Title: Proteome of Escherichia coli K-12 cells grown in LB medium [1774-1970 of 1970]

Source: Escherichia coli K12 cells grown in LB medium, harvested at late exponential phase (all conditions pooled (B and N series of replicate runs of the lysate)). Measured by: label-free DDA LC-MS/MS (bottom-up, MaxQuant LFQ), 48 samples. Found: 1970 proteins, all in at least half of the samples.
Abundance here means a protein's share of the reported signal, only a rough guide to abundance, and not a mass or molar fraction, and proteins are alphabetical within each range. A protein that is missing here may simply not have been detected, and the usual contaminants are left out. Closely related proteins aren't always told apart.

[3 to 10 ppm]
L-amino acid N-acetyltransferase AaaT (aaaT) [P46854]; N-acetylgalactosamine-specific phosphotransferase enzyme IIB component 2 (agaV) [P42904]; Alpha-ketoglutarate-dependent dioxygenase AlkB (alkB) [P05050]; Ribulokinase (araB) [P08204]; Phospho-2-dehydro-3-deoxyheptonate aldolase, Tyr-sensitive (aroF) [P00888]; Protein AroM (aroM) [P0AE28]; Protein AsmA (asmA) [P28249]; Regulatory protein AsnC (asnC) [P0ACI6]; N-succinylarginine dihydrolase (astB) [P76216]; Vitamin B12 transporter BtuB (btuB) [P06129]; Nicotinate-nucleotide--dimethylbenzimidazole phosphoribosyltransferase (cobT) [P36562]; Magnesium transport protein CorA (corA) [P0ABI4]; Transcriptional regulatory protein CusR (cusR) [P0ACZ8]; Cytochrome bo(3) ubiquinol oxidase subunit 1 (cyoB) [P0ABI8]; Adenylyl-sulfate kinase (cysC) [P0A6J1]; Aerobic C4-dicarboxylate transport protein (dctA) [P0A830]; Co-chaperone protein DjlA (djlA) [P31680].
DNA primase (dnaG) [P0ABS5]; Diguanylate cyclase DosC (dosC) [P0AA89]; Multidrug export protein EmrA (emrA) [P27303]; Bacterial microcompartment shell protein EutM (eutM) [P0ABF4]; Acyl-coenzyme A dehydrogenase (fadE) [Q47146]; Long-chain fatty acid transport protein (fadL) [P10384]; Ferric enterobactin-binding periplasmic protein FepB (fepB) [P0AEL6]; Flagellar basal-body rod protein FlgG (flgG) [P0ABX5]; Flagella synthesis protein FlgN (flgN) [P43533]; Protein FlxA (flxA) [P77609]; 2-amino-4-hydroxy-6-hydroxymethyldihydropteridine pyrophosphokinase (folK) [P26281]; Glycerate 2-kinase (garK) [P23524]; Glycolate oxidase iron-sulfur subunit (glcF) [P52074]; NADH oxidoreductase HCR (hcr) [P75824]; HTH-type transcriptional regulator HdfR (hdfR) [P0A8R9]; 5-hydroxyisourate hydrolase (hiuH) [P76341]; DNA polymerase III subunit delta' (holB) [P28631].
ATP-dependent RNA helicase HrpB (hrpB) [P37024]; Protein HtrL (htrL) [P25666]; Hydrogenase maturation factor HypD (hypD) [P24192]; Transcriptional repressor IclR (iclR) [P16528]; Prophage integrase IntF (intF) [P71298]; Ditrans,polycis-undecaprenyl-diphosphate synthase ((2E,6E)-farnesyl-diphosphate specific) (ispU) [P60472]; 2-dehydro-3-deoxy-D-gluconate 5-dehydrogenase (kduD) [P37769]; 4-deoxy-L-threo-5-hexosulose-uronate ketol-isomerase (kduI) [Q46938]; L-2-hydroxyglutarate dehydrogenase (lhgD) [P37339]; Outer-membrane lipoprotein LolB (lolB) [P61320]; LPS-assembly protein LptD (lptD) [P31554]; LPS-assembly lipoprotein LptM (lptM) [P0ADN6]; Lipid A biosynthesis lauroyltransferase (lpxL) [P0ACV0]; Multiple antibiotic resistance protein MarR (marR) [P27245]; Type IV methyl-directed restriction enzyme EcoKMcrB subunit (mcrB) [P15005]; Phosphoglycerol transferase I (mdoB) [P39401]; Glucans biosynthesis glucosyltransferase H (mdoH) [P62517].
MltA-interacting protein (mipA) [P0A908]; DNA-binding transcriptional repressor Mlc (mlc) [P50456]; HTH-type transcriptional regulator MlrA (mlrA) [P33358]; L-amino acid N-acyltransferase MnaT (mnaT) [P76112]; Mannosyl-D-glycerate transport/metabolism system repressor MngR (mngR) [P13669]; tRNA 5-methylaminomethyl-2-thiouridine biosynthesis bifunctional protein MnmC (mnmC) [P77182]; ABC transporter ATP-binding protein ModF (modF) [P31060]; Penicillin-binding protein 1B (mrcB) [P02919]; Nitrate reductase molybdenum cofactor assembly chaperone NarJ (narJ) [P0AF26]; Lipoprotein 28 (nlpA) [P04846]; Cytochrome c-type protein NrfB (nrfB) [P0ABL1]; NADH-quinone oxidoreductase subunit A (nuoA) [P0AFC3]; 2-oxo-tetronate isomerase (otnI) [Q46891]; Deoxyribodipyrimidine photo-lyase (phrB) [P00914]; Lysophospholipase L2 (pldB) [P07000]; Replication restart protein PriB (priB) [P07013]; Replication restart protein PriC (priC) [P23862].
Proline/betaine transporter (proP) [P0C0L7]; Gamma-glutamyl-gamma-aminobutyrate hydrolase PuuD (puuD) [P76038]; HTH-type transcriptional regulator PuuR (puuR) [P0A9U6]; Transcriptional regulatory protein QseB (qseB) [P52076]; Ribosome-associated ATPase (rbbA) [P37624]; ATP-dependent DNA helicase RecG (recG) [P24230]; Ribosomal RNA small subunit methyltransferase J (rsmJ) [P68567]; HTH-type transcriptional regulator RutR (rutR) [P0ACU2]; Putrescine export system ATP-binding protein SapD (sapD) [P0AAH4]; Putrescine export system ATP-binding protein SapF (sapF) [P0AAH8]; Protein-export membrane protein SecG (secG) [P0AG99]; Putative aminopeptidase SgcX (sgcX) [P39366]; Probable DNA endonuclease SmrA (smrA) [P76053]; PTS system glucitol/sorbitol-specific EIIB component (srlE) [P56580]; tRNA-specific adenosine deaminase (tadA) [P68398]; 3'-5' ssDNA/RNA exonuclease TatD (tatD) [P27859]; Hydroxymethylpyrimidine/phosphomethylpyrimidine kinase (thiD) [P76422].
Tol-Pal system protein TolA (tolA) [P19934]; TorCAD operon transcriptional regulatory protein TorR (torR) [P38684]; PTS system trehalose-specific EIIBC component (treB) [P36672]; HTH-type transcriptional regulator TreR (treR) [P36673]; Methyl-accepting chemotaxis protein III (trg) [P05704]; tRNA pseudouridine synthase C (truC) [P0AA41]; Sulfurtransferase TusD (tusD) [P45532]; Putative uric acid sigma-54-dependent transcriptional regulator UacR (uacR) [Q46802]; Transcriptional regulatory protein UhpA (uhpA) [P0AGA6]; Ascorbate-specific PTS system EIIB component (ulaB) [P69822]; Response regulator UvrY (uvrY) [P0AED5]; Lipopolysaccharide core heptose(I) kinase WaaP (waaP) [P25741]; Lipopolysaccharide heptosyltransferase 3 (waaQ) [P25742]; Putative lipopolysaccharide heptosyltransferase 4 (waaU) [P27242]; Lipopolysaccharide core heptose(II) kinase WaaY (waaY) [P27240]; Putative lipopolysaccharide biosynthesis O-acetyl transferase WbbJ (wbbJ) [P37750]; TDP-N-acetylfucosamine:lipid II N-acetylfucosaminyltransferase (wecF) [P56258].
Putative xanthine dehydrogenase iron-sulfur-binding subunit XdhC (xdhC) [Q46801]; HTH-type transcriptional regulator XynR (xynR) [P77300]; UPF0294 protein YafD (yafD) [P0A8U2]; Putative beta-xylosidase (yagH) [P77713]; Uncharacterized protein YbaV (ybaV) [P0AAR8]; Uncharacterized protein YbcH (ybcH) [P37325]; UPF0098 protein YbcL (ybcL) [P77368]; Pyridoxal phosphate phosphatase YbhA (ybhA) [P21829]; Probable multidrug ABC transporter ATP-binding protein YbhF (ybhF) [P0A9U1]; Uncharacterized protein YbjS (ybjS) [P75821]; Uncharacterized protein YbjX (ybjX) [P75829]; UPF0260 protein YcgN (ycgN) [P0A8L5]; Flagellar brake protein YcgR (ycgR) [P76010]; Uncharacterized protein YciH (yciH) [P08245]; Uncharacterized HTH-type transcriptional regulator YcjW (ycjW) [P77615]; Uncharacterized acetyltransferase YdcK (ydcK) [P76100]; NADH-specific methylglyoxal reductase (ydjG) [P77256].
Uncharacterized protein YebG (yebG) [P0ACY9]; Abasic site processing protein YedK (yedK) [P76318]; Prophage bactoprenol glucosyl transferase homolog (yfdH) [P77293]; Uncharacterized protein YfeD (yfeD) [P27238]; Uncharacterized protein YffR (yffR) [P76549]; HTH-type transcriptional regulator YgaV (ygaV) [P77295]; Uncharacterized protein YhcN (yhcN) [P64614]; Uncharacterized protein YheV (yheV) [P0ADW8]; Probable lipoprotein YiaD (yiaD) [P37665]; Protein YibA (yibA) [P0ADK6]; Uncharacterized protein YibQ (yibQ) [P37691]; Uncharacterized protein YjbD (yjbD) [P32685]; Probable two-component-system connector protein YmgA (ymgA) [P75992]; Carbamate kinase-like protein YqeA (yqeA) [Q46807]; Esterase YqiA (yqiA) [P0A8Z7]; Inner membrane protein YqjE (yqjE) [P64585]; Cell division protein ZapE (zapE) [P64612].

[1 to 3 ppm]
Protein AmpE (ampE) [P0AE14]; HTH-type transcriptional repressor ComR (comR) [P75952]; Sensor histidine kinase CpxA (cpxA) [P0AE82]; DNA polymerase III subunit epsilon (dnaQ) [P03007]; Fe(2+) transport protein A (feoA) [P0AEL3]; Type 1 fimbrin D-mannose specific adhesin (fimH) [P08191]; Flagellar basal-body rod protein FlgF (flgF) [P75938]; L-fuculose phosphate aldolase (fucA) [P0AB87]; HTH-type transcriptional regulator GalS (galS) [P25748]; Endoribonuclease antitoxin GhoS (ghoS) [P0AF61]; Glc operon transcriptional activator (glcC) [P0ACL5]; Glycolate oxidase subunit GlcD (glcD) [P0AEP9]; Sensory histidine kinase/phosphatase NtrB (glnL) [P0AFB5]; Antitoxin HipB (hipB) [P23873]; DNA polymerase III subunit delta (holA) [P28630]; HTH-type transcriptional regulator IlvY (ilvY) [P05827]; Transposase InsH for insertion sequence element IS5-18 (JW5951/JW5936/JW5935/…) [P0CE65]; Glutathione-regulated potassium-efflux system ancillary protein KefF (kefF) [P0A754]; Maltoporin (lamB) [P02943].
Respiratory nitrate reductase 2 alpha chain (narZ) [P19319]; HTH-type transcriptional repressor NemR (nemR) [P67430]; Protein NrfC (nrfC) [P0AAK7]; Release factor glutamine methyltransferase (prmC) [P0ACC1]; mRNA interferase toxin RelE (relE) [P0C077]; Ribosomal protein bS6--L-glutamate ligase (rimK) [P0C0U4]; Ribose-5-phosphate isomerase B (rpiB) [P37351]; NTE family protein RssA (rssA) [P0AFR0]; Nuclease SbcCD subunit D (sbcD) [P0AG76]; Protein nucleotidyltransferase SelO (selO) [P77649]; tRNA 2-selenouridine synthase (selU) [P33667]; Methyl-accepting chemotaxis protein IV (tap) [P07018]; Putative transposon gamma-delta 80.3 kDa protein (tnpX) [Q00042]; Tol-Pal system protein TolQ (tolQ) [P0ABU9]; Protein TonB (tonB) [P02929]; Probable protein kinase UbiB (ubiB) [P0A6A0]; Lipopolysaccharide heptosyltransferase 1 (waaC) [P24173]; Lipopolysaccharide glucosyltransferase WaaO (waaO) [P27128]; Lipopolysaccharide core biosynthesis protein WaaS (waaS) [P27126].
dTDP-fucosamine acetyltransferase (wecD) [P27832]; Antitoxin YafN (yafN) [Q47156]; Uncharacterized protein YbfE (ybfE) [P0AAU7]; UPF0283 membrane protein YcjF (ycjF) [P0A8R7]; Uncharacterized ferredoxin-like protein YdhX (ydhX) [P77375]; UPF0759 protein YecE (yecE) [P37348]; Uncharacterized protein YecH (yecH) [P46887]; Uncharacterized chaperone protein YegD (yegD) [P36928]; Uncharacterized protein YegU (yegU) [P76418]; Uncharacterized protein YgaC (ygaC) [P0AD53]; Uncharacterized oxidoreductase YgfF (ygfF) [P52037]; Pirin-like protein YhaK (yhaK) [P42624]; Inner membrane protein YhjD (yhjD) [P37642]; 2,3-diketo-L-gulonate-binding periplasmic protein YiaO (yiaO) [P37676]; Uncharacterized protein YigA (yigA) [P23305]; IMPACT family member YigZ (yigZ) [P27862]; Probable 2-dehydro-3-deoxy-D-pentonate aldolase YjhH (yjhH) [P39359]; Uncharacterized protein YjiL (yjiL) [P39383]; Uncharacterized protein YmgD (ymgD) [P0AB46].
Uncharacterized protein YoaC (yoaC) [P64490]; Zinc transport protein ZntB (zntB) [P64423].

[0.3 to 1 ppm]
Intermembrane phospholipid transport system binding protein MlaD (mlaD) [P64604]; Probable chaperone-like protein YdbL (ydbL) [P76076].